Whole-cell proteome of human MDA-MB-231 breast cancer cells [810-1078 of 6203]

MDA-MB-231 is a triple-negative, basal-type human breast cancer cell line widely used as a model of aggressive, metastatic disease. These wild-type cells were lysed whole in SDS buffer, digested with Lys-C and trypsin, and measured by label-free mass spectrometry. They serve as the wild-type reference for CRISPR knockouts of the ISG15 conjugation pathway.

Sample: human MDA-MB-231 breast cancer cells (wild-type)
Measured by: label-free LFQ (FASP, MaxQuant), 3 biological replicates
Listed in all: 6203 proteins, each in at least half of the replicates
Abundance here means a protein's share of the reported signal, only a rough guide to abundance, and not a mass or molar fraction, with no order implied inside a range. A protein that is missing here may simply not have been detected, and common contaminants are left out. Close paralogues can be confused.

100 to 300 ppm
ATP-binding cassette sub-family D member 3 (ABCD3) [P28288]; ATP-binding cassette sub-family F member 2 (ABCF2) [Q9UG63]; Acetyl-CoA carboxylase 1 (ACACA) [Q13085]; Acetyl-CoA acetyltransferase, cytosolic (ACAT2) [Q9BWD1]; Adhesion G protein-coupled receptor E5 (ADGRE5) [P48960]; Adenosine kinase (ADK) [P55263]; Adenylosuccinate lyase (ADSL) [P30566]; Adenylosuccinate synthetase isozyme 2 (ADSS2) [P30520]; Protein argonaute-2 (AGO2) [Q9UKV8]; Apoptosis-inducing factor 1, mitochondrial (AIFM1) [O95831]; Aminoacyl tRNA synthase complex-interacting multifunctional protein 1 (AIMP1) [Q12904]; Aminoacyl tRNA synthase complex-interacting multifunctional protein 2 (AIMP2) [Q13155]; Aflatoxin B1 aldehyde reductase member 2 (AKR7A2) [O43488]; Aldehyde dehydrogenase X, mitochondrial (ALDH1B1) [P30837]; 4-trimethylaminobutyraldehyde dehydrogenase (ALDH9A1) [P49189]; Fructose-bisphosphate aldolase C (ALDOC) [P09972]; Acidic leucine-rich nuclear phosphoprotein 32 family member E (ANP32E) [Q9BTT0]; AP-3 complex subunit beta-1 (AP3B1) [O00203].
Apoptosis inhibitor 5 (API5) [Q9BZZ5]; Rho GTPase-activating protein 1 (ARHGAP1) [Q07960]; ADP-ribosylation factor-like protein 8B (ARL8B) [Q9NVJ2]; Armadillo repeat-containing protein 8 (ARMC8) [Q8IUR7]; Actin-related protein 2/3 complex subunit 3 (ARPC3) [O15145]; Actin-related protein 2/3 complex subunit 5-like protein (ARPC5L) [Q9BPX5]; ATP synthase F(1) complex subunit gamma, mitochondrial (ATP5F1C) [P36542]; ATP synthase F(0) complex subunit g, mitochondrial (ATP5MG) [O75964]; V-type proton ATPase subunit B, brain isoform (ATP6V1B2) [P21281]; V-type proton ATPase subunit C 1 (ATP6V1C1) [P21283]; Ataxin-2-like protein (ATXN2L) [Q8WWM7]; Flavin reductase (NADPH) (BLVRB) [P30043]; BRO1 domain-containing protein BROX (BROX) [Q5VW32]; Mitotic checkpoint protein BUB3 (BUB3) [O43684]; Calretinin (CALB2) [P22676]; Catalase (CAT) [P04040]; PAT complex subunit CCDC47 (CCDC47) [Q96A33]; CCN family member 1 (CCN1) [O00622].
CD151 antigen (CD151) [P48509]; CD2-associated protein (CD2AP) [Q9Y5K6]; Cell division control protein 42 homolog (CDC42) [P60953]; CAP-Gly domain-containing linker protein 1 (CLIP1) [P30622]; Cytosolic non-specific dipeptidase (CNDP2) [Q96KP4]; 2',3'-cyclic-nucleotide 3'-phosphodiesterase (CNP) [P09543]; Catechol O-methyltransferase (COMT) [P21964]; COP9 signalosome complex subunit 2 (COPS2) [P61201]; COP9 signalosome complex subunit 4 (COPS4) [Q9BT78]; Cytochrome c oxidase subunit 5A, mitochondrial (COX5A) [P20674]; Cytochrome c oxidase subunit 5B, mitochondrial (COX5B) [P10606]; Cold shock domain-containing protein E1 (CSDE1) [O75534]; Cysteine and glycine-rich protein 1 (CSRP1) [P21291]; Cystathionine gamma-lyase (CTH) [P32929]; Catenin alpha-1 (CTNNA1) [P35221]; Cathepsin B (CTSB) [P07858]; CYFIP-related Rac1 interactor B (CYRIB) [Q9NUQ9]; Drebrin (DBN1) [Q16643].
Dynactin subunit 2 (DCTN2) [Q13561]; N(G),N(G)-dimethylarginine dimethylaminohydrolase 1 (DDAH1) [O94760]; DnaJ homolog subfamily A member 1 (DNAJA1) [P31689]; DnaJ homolog subfamily B member 1 (DNAJB1) [P25685]; DnaJ homolog subfamily C member 8 (DNAJC8) [O75937]; Dedicator of cytokinesis protein 7 (DOCK7) [Q96N67]; Developmentally-regulated GTP-binding protein 1 (DRG1) [Q9Y295]; Destrin (DSTN) [P60981]; Thymidylate kinase (DTYMK) [P23919]; Endothelin-converting enzyme 1 (ECE1) [P42892]; Endothelial differentiation-related factor 1 (EDF1) [O60869]; Eukaryotic translation elongation factor 1 epsilon-1 (EEF1E1) [O43324]; EF-hand domain-containing protein D2 (EFHD2) [Q96C19]; EH domain-containing protein 2 (EHD2) [Q9NZN4]; EH domain-containing protein 4 (EHD4) [Q9H223]; Eukaryotic translation initiation factor 1A, X-chromosomal (EIF1AX/EIF1AY) [P47813]; Eukaryotic translation initiation factor 2A (EIF2A) [Q9BY44]; Eukaryotic translation initiation factor 3 subunit H (EIF3H) [O15372].
Eukaryotic initiation factor 4A-II (EIF4A2) [Q14240]; Eukaryotic translation initiation factor 4E (EIF4E) [P06730]; Eukaryotic translation initiation factor 5 (EIF5) [P55010]; Elongin-B (ELOB) [Q15370]; Elongin-C (ELOC) [Q15369]; ER membrane protein complex subunit 1 (EMC1) [Q8N766]; Endoplasmic reticulum aminopeptidase 1 (ERAP1) [Q9NZ08]; S-formylglutathione hydrolase (ESD) [P10768]; Electron transfer flavoprotein subunit alpha, mitochondrial (ETFA) [P13804]; Fatty acid-binding protein 5 (FABP5) [Q01469]; Phenylalanine--tRNA ligase beta subunit (FARSB) [Q9NSD9]; Peptidyl-prolyl cis-trans isomerase FKBP9 (FKBP9) [O95302]; Flotillin-1 (FLOT1) [O75955]; Far upstream element-binding protein 1 (FUBP1) [Q96AE4]; Far upstream element-binding protein 3 (FUBP3) [Q96I24]; Lysosomal acid glucosylceramidase (GBA1) [P04062]; ATPase GET3 (GET3) [O43681]; Glutaredoxin-3 (GLRX3) [O76003].
Guanine nucleotide-binding protein G(s) subunit alpha isoforms short (GNAS) [P63092]; Glucosamine-6-phosphate deaminase 1 (GNPDA1) [P46926]; COP9 signalosome complex subunit 1 (GPS1) [Q13098]; Glutathione synthetase (GSS) [P48637]; Glutathione S-transferase Mu 3 (GSTM3) [P21266]; General transcription factor II-I (GTF2I) [P78347]; Histone deacetylase 2 (HDAC2) [Q92769]; Signal peptide peptidase (HM13) [Q8TCT9]; Heterogeneous nuclear ribonucleoprotein H2 (HNRNPH2) [P55795]; Heterogeneous nuclear ribonucleoprotein U-like protein 2 (HNRNPUL2) [Q1KMD3]; Heterochromatin protein 1-binding protein 3 (HP1BP3) [Q5SSJ5]; Very-long-chain 3-oxoacyl-CoA reductase (HSD17B12) [Q53GQ0]; Peroxisomal multifunctional enzyme type 2 (HSD17B4) [P51659]; Insulin-degrading enzyme (IDE) [P14735]; Isocitrate dehydrogenase [NAD] subunit alpha, mitochondrial (IDH3A) [P50213]; Gamma-interferon-inducible protein 16 (IFI16) [Q16666]; Inhibitor of nuclear factor kappa-B kinase-interacting protein (IKBIP) [Q70UQ0]; Importin-9 (IPO9) [Q96P70].
Ubiquitin-like protein ISG15 (ISG15) [P05161]; Integrin alpha-2 (ITGA2) [P17301]; Kinesin-like protein KIF11 (KIF11) [P52732]; Importin subunit alpha-7 (KPNA6) [O60684]; LIM domain and actin-binding protein 1 (LIMA1) [Q9UHB6]; Vesicular integral-membrane protein VIP36 (LMAN2) [Q12907]; Leucyl-cystinyl aminopeptidase (LNPEP) [Q9UIQ6]; Lipopolysaccharide-responsive and beige-like anchor protein (LRBA) [P50851]; Leucine-rich repeat-containing protein 47 (LRRC47) [Q8N1G4]; Lanosterol synthase (LSS) [P48449]; Putative RNA-binding protein Luc7-like 2 (LUC7L2) [Q9Y383]; Cell growth-regulating nucleolar protein (LYAR) [Q9NX58]; Dolichyl-diphosphooligosaccharide--protein glycosyltransferase subunit MAGT1 (MAGT1) [Q9H0U3]; Dual specificity mitogen-activated protein kinase kinase 2 (MAP2K2) [P36507]; Mitogen-activated protein kinase 1 (MAPK1) [P28482]; S-adenosylmethionine synthase isoform type-2 (MAT2A) [P31153]; Membrane-bound acylglycerophosphatidylinositol O-acyltransferase MBOAT7 (MBOAT7) [Q96N66]; DNA replication licensing factor MCM2 (MCM2) [P49736].
DNA replication licensing factor MCM3 (MCM3) [P25205]; DNA replication licensing factor MCM4 (MCM4) [P33991]; DNA replication licensing factor MCM6 (MCM6) [Q14566]; Malignant T-cell-amplified sequence 1 (MCTS1) [Q9ULC4]; MMS19 nucleotide excision repair protein homolog (MMS19) [Q96T76]; Mannosyl-oligosaccharide glucosidase (MOGS) [Q13724]; Large ribosomal subunit protein uL1m (MRPL1) [Q9BYD6]; Protein LYRIC (MTDH) [Q86UE4]; Unconventional myosin-Ib (MYO1B) [O43795]; N-alpha-acetyltransferase 10 (NAA10) [P41227]; N-alpha-acetyltransferase 25, NatB auxiliary subunit (NAA25) [Q14CX7]; Alpha-soluble NSF attachment protein (NAPA) [P54920]; Asparagine--tRNA ligase, cytoplasmic (NARS1) [O43776]; RNA cytidine acetyltransferase (NAT10) [Q9H0A0]; Nck-associated protein 1 (NCKAP1) [Q9Y2A7]; Protein Niban 1 (NIBAN1) [Q9BZQ8]; BOS complex subunit NOMO2 (NOMO2/NOMO3) [Q5JPE7]; Vesicle-fusing ATPase (NSF) [P46459].
Nucleobindin-1 (NUCB1) [Q02818]; NudC domain-containing protein 1 (NUDCD1) [Q96RS6]; Nuclear mitotic apparatus protein 1 (NUMA1) [Q14980]; Nuclear pore complex protein Nup153 (NUP153) [P49790]; Nuclear pore complex protein Nup205 (NUP205) [Q92621]; Nuclear pore complex protein Nup214 (NUP214) [P35658]; Nucleoporin NUP35 (NUP35) [Q8NFH5]; Nuclear pore complex protein Nup93 (NUP93) [Q8N1F7]; Protein O-GlcNAcase (OGA) [O60502]; Opioid growth factor receptor (OGFR) [Q9NZT2]; Dynamin-like GTPase OPA1, mitochondrial (OPA1) [O60313]; Optineurin (OPTN) [Q96CV9]; Ubiquitin thioesterase OTUB1 (OTUB1) [Q96FW1]; Protein kinase C and casein kinase substrate in neurons protein 2 (PACSIN2) [Q9UNF0]; Platelet-activating factor acetylhydrolase IB subunit beta (PAFAH1B1) [P43034]; PALM2-AKAP2 fusion protein (PALM2AKAP2) [Q9Y2D5]; Prenylcysteine oxidase 1 (PCYOX1) [Q9UHG3]; Pyruvate dehydrogenase E1 component subunit beta, mitochondrial (PDHB) [P11177].
PDZ and LIM domain protein 1 (PDLIM1) [O00151]; PDZ and LIM domain protein 5 (PDLIM5) [Q96HC4]; PDZ and LIM domain protein 7 (PDLIM7) [Q9NR12]; Pyridoxal kinase (PDXK) [O00764]; Astrocytic phosphoprotein PEA-15 (PEA15) [Q15121]; Prefoldin subunit 2 (PFDN2) [Q9UHV9]; Phosphopentomutase (PGM2) [Q96G03]; Membrane-associated progesterone receptor component 2 (PGRMC2) [O15173]; Phosphatidylinositol-binding clathrin assembly protein (PICALM) [Q13492]; Protein PML (PML) [P29590]; GDP-fucose protein O-fucosyltransferase 1 (POFUT1) [Q9H488]; Inorganic pyrophosphatase 2, mitochondrial (PPA2) [Q9H2U2]; Peptidyl-prolyl cis-trans isomerase F, mitochondrial (PPIF) [P30405]; Serine/threonine-protein phosphatase 2A 55 kDa regulatory subunit B alpha isoform (PPP2R2A) [P63151]; Serine/threonine-protein phosphatase 2A 56 kDa regulatory subunit delta isoform (PPP2R5D) [Q14738]; Serine/threonine-protein phosphatase 5 (PPP5C) [P53041]; Prolyl endopeptidase (PREP) [P48147]; cAMP-dependent protein kinase type I-alpha regulatory subunit (PRKAR1A) [P10644].
Pre-mRNA-processing factor 19 (PRPF19) [Q9UMS4]; Protein PRRC2C (PRRC2C) [Q9Y520]; Proteasome subunit beta type-3 (PSMB3) [P49720]; 26S proteasome non-ATPase regulatory subunit 14 (PSMD14) [O00487]; 26S proteasome non-ATPase regulatory subunit 8 (PSMD8) [P48556]; Proteasome activator complex subunit 3 (PSME3) [P61289]; Prostaglandin E synthase (PTGES) [O14684]; Focal adhesion kinase 1 (PTK2) [Q05397]; Tyrosine-protein phosphatase non-receptor type 11 (PTPN11) [Q06124]; Sulfhydryl oxidase 2 (QSOX2) [Q6ZRP7]; Ras-related protein Rab-10 (RAB10) [P61026]; Ras-related protein Rab-6A (RAB6A/RAB6B) [P20340]; Ras-related C3 botulinum toxin substrate 2 (RAC2) [P15153]; DNA repair protein RAD50 (RAD50) [Q92878]; Ras-associated and pleckstrin homology domains-containing protein 1 (RAPH1) [Q70E73]; RNA-binding protein 14 (RBM14) [Q96PK6]; Regulator of chromosome condensation (RCC1) [P18754]; Retinol dehydrogenase 11 (RDH11) [Q8TC12].
Transcription factor p65 (RELA) [Q04206]; Replication protein A 70 kDa DNA-binding subunit (RPA1) [P27694]; Large ribosomal subunit protein eL29 (RPL29) [P47914]; Small ribosomal subunit protein uS19 (RPS15) [P62841]; RRP12-like protein (RRP12) [Q5JTH9]; Reticulon-3 (RTN3) [O95197]; RNA transcription, translation and transport factor protein (RTRAF) [Q9Y224]; Phosphatidylinositol-3-phosphatase SAC1 (SACM1L) [Q9NTJ5]; Scaffold attachment factor B1 (SAFB) [Q15424]; Spindle assembly abnormal protein 6 homolog (SASS6) [Q6UVJ0]; Lysosome membrane protein 2 (SCARB2) [Q14108]; Stearoyl-CoA desaturase 5 (SCD5) [Q86SK9]; Sec1 family domain-containing protein 1 (SCFD1) [Q8WVM8]; Succinate dehydrogenase [ubiquinone] iron-sulfur subunit, mitochondrial (SDHB) [P21912]; Vesicle-trafficking protein SEC22b (SEC22B) [O75396]; Protein transport protein Sec24C (SEC24C) [P53992]; Translocation protein SEC63 homolog (SEC63) [Q9UGP8]; Splicing factor 3A subunit 3 (SF3A3) [Q12874].
Sideroflexin-3 (SFXN3) [Q9BWM7]; Tricarboxylate transport protein, mitochondrial (SLC25A1) [P53007]; Electrogenic aspartate/glutamate antiporter SLC25A13, mitochondrial (SLC25A13) [Q9UJS0]; SRA stem-loop-interacting RNA-binding protein, mitochondrial (SLIRP) [Q9GZT3]; STE20-like serine/threonine-protein kinase (SLK) [Q9H2G2]; SWI/SNF-related matrix-associated actin-dependent regulator of chromatin subfamily A member 5 (SMARCA5) [O60264]; Structural maintenance of chromosomes protein 2 (SMC2) [O95347]; Structural maintenance of chromosomes flexible hinge domain-containing protein 1 (SMCHD1) [A6NHR9]; Spermine synthase (SMS) [P52788]; U1 small nuclear ribonucleoprotein A (SNRPA) [P09012]; NHP2-like protein 1 (SNU13) [P55769]; Sorting nexin-3 (SNX3) [O60493]; Sperm protein associated with the nucleus on the X chromosome B1 (SPANXB1) [Q9NS25]; Sorcin (SRI) [P30626]; SRSF protein kinase 1 (SRPK1) [Q96SB4]; Serrate RNA effector molecule homolog (SRRT) [Q9BXP5]; Serine/arginine-rich splicing factor 10 (SRSF10) [O75494]; Serine/arginine-rich splicing factor 9 (SRSF9) [Q13242].
Single-stranded DNA-binding protein, mitochondrial (SSBP1) [Q04837]; Translocon-associated protein subunit delta (SSR4) [P51571]; Stathmin (STMN1) [P16949]; Serine-threonine kinase receptor-associated protein (STRAP) [Q9Y3F4]; Dolichyl-diphosphooligosaccharide--protein glycosyltransferase subunit STT3A (STT3A) [P46977]; Transcription elongation factor SPT5 (SUPT5H) [O00267]; Switch-associated protein 70 (SWAP70) [Q9UH65]; Synaptophysin-like protein 1 (SYPL1) [Q16563]; TAR DNA-binding protein 43 (TARDBP) [Q13148]; TBC1 domain family member 10A (TBC1D10A) [Q9BXI6]; Tubulin-folding cofactor B (TBCB) [Q99426]; Protein TFG (TFG) [Q92734]; Thyroid hormone receptor-associated protein 3 (THRAP3) [Q9Y2W1]; Mitochondrial import inner membrane translocase subunit TIM44 (TIMM44) [O43615]; Calcium load-activated calcium channel (TMCO1) [Q9UM00]; Transmembrane emp24 domain-containing protein 7 (TMED7/TICAM2) [Q9Y3B3]; Thymosin beta-4 (TMSB4X) [P62328]; Thioredoxin-related transmembrane protein 1 (TMX1) [Q9H3N1].
182 kDa tankyrase-1-binding protein (TNKS1BP1) [Q9C0C2]; Mitochondrial import receptor subunit TOM70 (TOMM70) [O94826]; Torsin-1A-interacting protein 1 (TOR1AIP1) [Q5JTV8]; Tripeptidyl-peptidase 1 (TPP1) [O14773]; Tubulin beta-3 chain (TUBB3) [Q13509]; Twinfilin-2 (TWF2) [Q6IBS0]; Ubiquitin-associated protein 2-like (UBAP2L) [Q14157]; NEDD8-conjugating enzyme Ubc12 (UBE2M) [P61081]; UTP--glucose-1-phosphate uridylyltransferase (UGP2) [Q16851]; Ubiquitin carboxyl-terminal hydrolase 24 (USP24) [Q9UPU5]; Ubiquitin carboxyl-terminal hydrolase 5 (USP5) [P45974]; Vacuolar protein sorting-associated protein 26A (VPS26A) [O75436]; Exportin-5 (XPO5) [Q9HAV4]; Exportin-7 (XPO7) [Q9UIA9]; 5'-3' exoribonuclease 2 (XRN2) [Q9H0D6]; Xylosyltransferase 1 (XYLT1) [Q86Y38]; Zyxin (ZYX) [Q15942].